== Galectin-12 (Lgals12), Mus musculus [Q91VD1] ==

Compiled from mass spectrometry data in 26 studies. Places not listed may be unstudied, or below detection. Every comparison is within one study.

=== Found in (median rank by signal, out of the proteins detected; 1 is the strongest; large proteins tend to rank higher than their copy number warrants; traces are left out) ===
adipose tissue; no. 1300 of 6500 (1 study)
gonadal adipose tissue; no. 1300 of 6400 (1 study)
brown adipose tissue; no. 1300 of 4600 (9 studies, middle half 940 to 1800)
subcutaneous adipose tissue; no. 1800 of 8700 (1 study)
gonadal white adipocytes; no. 1800 of 7600 (1 study)
subcutaneous white adipose tissue; no. 1700 of 6100 (3 studies, 990 to 2200)
visceral adipose tissue; no. 2400 of 8700 (1 study)
epididymal white adipose tissue; no. 2600 of 6200 (3 studies, 1600 to 2700)
pancreas; no. 2900 of 7400 (2 studies, 2300 to 3500)
sublingual gland; no. 2200 of 3900 (1 study)
pancreatic islets; no. 3300 of 7200 (4 studies, 3000 to 4600)
stomach; no. 4200 of 7700 (1 study)

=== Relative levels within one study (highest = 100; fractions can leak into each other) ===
gonadal adipose tissue 100, subcutaneous white adipose tissue 73, stomach 10, large intestine 6

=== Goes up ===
anti-IL-17RA antibody vs vehicle gel, both with imiquimod [back skin of adult mice]: 1.6x (n=6)

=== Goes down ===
obese vs lean mice, ultracentrifugation-isolated AdEVs [adipocyte-derived extracellular vesicles from epididymal white adipose tissue of male C57BL/6J mice, isolated by ultracentrifugation]: 2.2x (n=4)
high-fat diet vs normal chow diet [interscapular brown adipose tissue of mice]: 1.3x (n=4)
8 weeks high-fat diet vs 8 weeks regular chow [epididymal visceral white adipose tissue of mice]: 7.1x (n=5)
4 weeks high-fat diet then 4 weeks chow vs 8 weeks regular chow [epididymal visceral white adipose tissue of mice]: quantified only in chow 8 wk (n=5)
medium from Atg7 knockout adipocytes vs medium from wild type adipocytes, both on high-fat diet [medium conditioned for 24 h by gonadal white adipose tissue adipocytes from high-fat-diet-fed mice]: 2.9x (n=4)
Tmed6 knockdown vs control [mouse MIN6 pancreatic beta-cells]: 1.6x (n=4)
beta-cell Vps41 knockout vs floxed control [pancreatic islets of female mice]: 5x (n=3)
imiquimod with vehicle gel vs vehicle gel only [back skin of adult mice]: 1.7x (n=6)
high-fat diet vs control diet [visceral white adipose tissue of adult male C57BL/6 mice]: 1.9x (n=6)
high-fat diet in low responders vs control diet [visceral white adipose tissue of adult male C57BL/6 mice]: 1.6x (n=6)